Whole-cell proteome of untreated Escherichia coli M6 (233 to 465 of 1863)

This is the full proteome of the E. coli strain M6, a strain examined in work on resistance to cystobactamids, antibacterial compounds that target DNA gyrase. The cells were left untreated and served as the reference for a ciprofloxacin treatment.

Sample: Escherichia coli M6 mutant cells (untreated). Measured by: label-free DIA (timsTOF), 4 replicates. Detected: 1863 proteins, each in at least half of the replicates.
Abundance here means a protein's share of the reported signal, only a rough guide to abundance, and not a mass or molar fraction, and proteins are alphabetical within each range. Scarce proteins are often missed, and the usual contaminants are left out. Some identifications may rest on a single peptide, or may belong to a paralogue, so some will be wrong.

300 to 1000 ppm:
symbol,description
accB,Biotin carboxyl carrier protein of acetyl-CoA carboxylase
accC,Biotin carboxylase
aceB,Malate synthase A
ackA,Acetate kinase
acnA,Aconitate hydratase A
acrA,Multidrug efflux pump subunit AcrA
acs,Acetyl-coenzyme A synthetase
acuI,Probable acrylyl-CoA reductase AcuI
ahpF,Alkyl hydroperoxide reductase subunit F
argS,Arginine--tRNA ligase
asnA,Aspartate--ammonia ligase
atpC,ATP synthase epsilon chain
atpF,ATP synthase subunit b
atpH,ATP synthase subunit delta
bamB,Outer membrane protein assembly factor BamB
bglA,6-phospho-beta-glucosidase BglA
bglB,6-phospho-beta-glucosidase BglB
bioD2,ATP-dependent dethiobiotin synthetase BioD 2
bipA,Large ribosomal subunit assembly factor BipA
btuB,Vitamin B12 transporter BtuB
cadA,Inducible lysine decarboxylase
caiF,Transcriptional activatory protein CaiF
chrR,Quinone reductase
clpA,ATP-dependent Clp protease ATP-binding subunit ClpA
clpP,ATP-dependent Clp protease proteolytic subunit
clpX,ATP-dependent Clp protease ATP-binding subunit ClpX
cmk,Cytidylate kinase
cra,Catabolite repressor/activator
csrA,Carbon storage regulator
cydA,Cytochrome bd-I ubiquinol oxidase subunit 1
cyoA,Cytochrome bo(3) ubiquinol oxidase subunit 2
cysS,Cysteine--tRNA ligase
dacA,D-alanyl-D-alanine carboxypeptidase DacA
dacC,D-alanyl-D-alanine carboxypeptidase DacC
dadA,D-amino acid dehydrogenase
dcrB,Inner membrane lipoprotein DcrB
ddlA,D-alanine--D-alanine ligase A
dmsA,Dimethyl sulfoxide reductase DmsA
dnaJ,Chaperone protein DnaJ
dnaN,Beta sliding clamp
dolP,Outer membrane lipoprotein DolP
dsdA,D-serine dehydratase
elbB,Glyoxalase ElbB
era,GTPase Era
erpA,Iron-sulfur cluster insertion protein ErpA
ettA,Energy-dependent translational throttle protein EttA
fabA,3-hydroxydecanoyl-[acyl-carrier-protein] dehydratase
fabD,Malonyl CoA-acyl carrier protein transacylase
fabF,3-oxoacyl-[acyl-carrier-protein] synthase 2
fbp,"Fructose-1,6-bisphosphatase class 1"
fdhE,Protein FdhE
fdnG/fdoG,"Formate dehydrogenase, nitrate-inducible, major subunit"
fepE,Ferric enterobactin transport protein FepE
fldA,Flavodoxin 1
focA,Formate channel FocA
frdB,Fumarate reductase iron-sulfur subunit
ftsZ,Cell division protein FtsZ
galE,UDP-glucose 4-epimerase
galF,UTP--glucose-1-phosphate uridylyltransferase
galK,Galactokinase
galM,Aldose 1-epimerase
gatA,PTS system galactitol-specific EIIA component
gcvP,Glycine dehydrogenase (decarboxylating)
ghrB,Glyoxylate/hydroxypyruvate reductase B
glcB,Malate synthase G
glgA,Glycogen synthase
glgC,Glucose-1-phosphate adenylyltransferase
glk,Glucokinase
glmM,Phosphoglucosamine mutase
glnH,Glutamine-binding periplasmic protein
glpB,Anaerobic glycerol-3-phosphate dehydrogenase subunit B
gltA,Citrate synthase
glyQ,Glycine--tRNA ligase alpha subunit
gmhA,Phosphoheptose isomerase
gpsA,Glycerol-3-phosphate dehydrogenase [NAD(P)+]
greA,Transcription elongation factor GreA
grxB,Glutaredoxin 2
grxC,Glutaredoxin 3
grxD,Glutaredoxin 4
gstB,Glutathione S-transferase GstB
guaB,Inosine-5'-monophosphate dehydrogenase
gyrA,DNA gyrase subunit A
gyrB,DNA gyrase subunit B
hemE,Uroporphyrinogen decarboxylase
hemX,Protein HemX
hldE,Bifunctional protein HldE
hpf,Ribosome hibernation promoting factor
hscA,Chaperone protein HscA
hscB,Co-chaperone protein HscB
hslU,ATP-dependent protease ATPase subunit HslU
hslV,ATP-dependent protease subunit HslV
htpX,Protease HtpX
hupB,DNA-binding protein HU-beta
hyaB,Hydrogenase-1 large chain
hybC,Hydrogenase-2 large chain
ileS,Isoleucine--tRNA ligase
infB,Translation initiation factor IF-2
infC,Translation initiation factor IF-3
iscS,Cysteine desulfurase IscS
ispH,4-hydroxy-3-methylbut-2-enyl diphosphate reductase
kbl,2-amino-3-ketobutyrate coenzyme A ligase
kch,Voltage-gated potassium channel Kch
kdgR,HTH-type transcriptional regulator KdgR
lepA,Elongation factor 4
lipA,Lipoyl synthase
lldD,L-lactate dehydrogenase
lpdA,Dihydrolipoyl dehydrogenase
lpoB,Penicillin-binding protein activator LpoB
lptB,Lipopolysaccharide export system ATP-binding protein LptB
lrp,Leucine-responsive regulatory protein
lysS,Lysine--tRNA ligase
malP,Maltodextrin phosphorylase
menB,"1,4-dihydroxy-2-naphthoyl-CoA synthase"
metK,S-adenosylmethionine synthase
metQ,D-methionine-binding lipoprotein MetQ
miaB,tRNA-2-methylthio-N(6)-dimethylallyladenosine synthase
mlaD,Intermembrane phospholipid transport system binding protein MlaD
moaE,Molybdopterin synthase catalytic subunit
mpl,"UDP-N-acetylmuramate--L-alanyl-gamma-D-glutamyl-meso-2,6-diaminoheptandioate ligase"
mppA,Periplasmic murein peptide-binding protein MppA
mqsA,Antitoxin MqsA
murA,UDP-N-acetylglucosamine 1-carboxyvinyltransferase
murF,UDP-N-acetylmuramoyl-tripeptide--D-alanyl-D-alanine ligase
nagE,PTS system N-acetylglucosamine-specific EIICBA component
nanA,N-acetylneuraminate lyase
ndk,Nucleoside diphosphate kinase
nfsB,Oxygen-insensitive NAD(P)H nitroreductase
nrdA,Ribonucleoside-diphosphate reductase 1 subunit alpha
nrdD,Anaerobic ribonucleoside-triphosphate reductase
nuoC,NADH-quinone oxidoreductase subunit C/D
nuoF,NADH-quinone oxidoreductase subunit F
nuoI,NADH-quinone oxidoreductase subunit I
nusB,Transcription antitermination protein NusB
nusG,Transcription termination/antitermination protein NusG
obgE,GTPase ObgE/CgtA
ompF,Outer membrane porin F
oppF,Oligopeptide transport ATP-binding protein OppF
panB,3-methyl-2-oxobutanoate hydroxymethyltransferase
panC,Pantothenate synthetase
panD,Aspartate 1-decarboxylase
pdxH,Pyridoxine/pyridoxamine 5'-phosphate oxidase
pdxK,Pyridoxine/pyridoxal/pyridoxamine kinase
pepB,Peptidase B
pepD,Cytosol non-specific dipeptidase
pepP,Xaa-Pro aminopeptidase
pepQ,Xaa-Pro dipeptidase
pgi,Glucose-6-phosphate isomerase
pgl,6-phosphogluconolactonase
phoP,Transcriptional regulatory protein PhoP
plsB,Glycerol-3-phosphate acyltransferase
polA,DNA polymerase I
ppa,Inorganic pyrophosphatase
ppc,Phosphoenolpyruvate carboxylase
ppnN,Pyrimidine/purine nucleotide 5'-monophosphate nucleosidase
ppnP,Pyrimidine/purine nucleoside phosphorylase
preT,NAD-dependent dihydropyrimidine dehydrogenase subunit PreT
prfB,Peptide chain release factor RF2
prlC,Oligopeptidase A
proS,Proline--tRNA ligase
purA,Adenylosuccinate synthetase
purB,Adenylosuccinate lyase
purC,Phosphoribosylaminoimidazole-succinocarboxamide synthase
pyrC,Dihydroorotase
pyrH,Uridylate kinase
qseB,Transcriptional regulatory protein QseB
rbsK,Ribokinase
rcsB,Transcriptional regulatory protein RcsB
recJ,Single-stranded-DNA-specific exonuclease RecJ
rlmL,Ribosomal RNA large subunit methyltransferase K/L
rnb,Exoribonuclease 2
rne,Ribonuclease E
rpe,Ribulose-phosphate 3-epimerase
rplP,Large ribosomal subunit protein uL16
rplW,Large ribosomal subunit protein uL23
rpmF,Large ribosomal subunit protein bL32
rpmI,Large ribosomal subunit protein bL35
rpoD,RNA polymerase sigma factor RpoD
sdhD,Succinate dehydrogenase hydrophobic membrane anchor subunit
secA,Protein translocase subunit SecA
secB,Protein-export protein SecB
secD,Protein translocase subunit SecD
serC,Phosphoserine aminotransferase
skp,Chaperone protein Skp
slp,Outer membrane protein Slp
slyA,Transcriptional regulator SlyA
slyB,Outer membrane lipoprotein SlyB
sodB,Superoxide dismutase [Fe]
speA,Biosynthetic arginine decarboxylase
sra,Stationary-phase-induced ribosome-associated protein
srlB,PTS system glucitol/sorbitol-specific EIIA component
srmB,ATP-dependent RNA helicase SrmB
ssb,Single-stranded DNA-binding protein
sspA,Stringent starvation protein A
sthA,Soluble pyridine nucleotide transhydrogenase
surA,Chaperone SurA
thrB,Homoserine kinase
tpiA,Triosephosphate isomerase
treB,PTS system trehalose-specific EIIBC component
treC,Trehalose-6-phosphate hydrolase
trmB,tRNA (guanine-N(7)-)-methyltransferase
trxB,Thioredoxin reductase
ubiK,Ubiquinone biosynthesis accessory factor UbiK
uspA,Universal stress protein A
uspD,Universal stress protein D
uspE,Universal stress protein E
uxaC,Uronate isomerase
wbbI,"Beta-1,6-galactofuranosyltransferase WbbI"
xdhD,Probable hypoxanthine oxidase XdhD
yajG,Uncharacterized lipoprotein YajG
ybiS,"Probable L,D-transpeptidase YbiS"
ycdX,Probable phosphatase YcdX
ycfP,UPF0227 protein YcfP
ychF,Ribosome-binding ATPase YchF
yciO,Uncharacterized protein YciO
ydfG,NADP-dependent 3-hydroxy acid dehydrogenase YdfG
ydfZ,Putative selenoprotein YdfZ
ydgA,Protein YdgA
ydgH,Protein YdgH
ydiH,Uncharacterized protein YdiH
ydjA,Putative NAD(P)H nitroreductase YdjA
yeaD,Putative glucose-6-phosphate 1-epimerase
yecD,Isochorismatase family protein YecD
ygeY,Uncharacterized protein YgeY
ygfK,Putative oxidoreductase YgfK
ygfM,Uncharacterized protein YgfM
yggE,Uncharacterized protein YggE
ygiN,Probable quinol monooxygenase YgiN
yhbS,Uncharacterized N-acetyltransferase YhbS
yhfA,Protein YhfA
yjeJ,Uncharacterized protein YjeJ
yjiA,Zinc chaperone YjiA
ymgG,UPF0757 protein YmgG
zapG,Z-ring associated protein G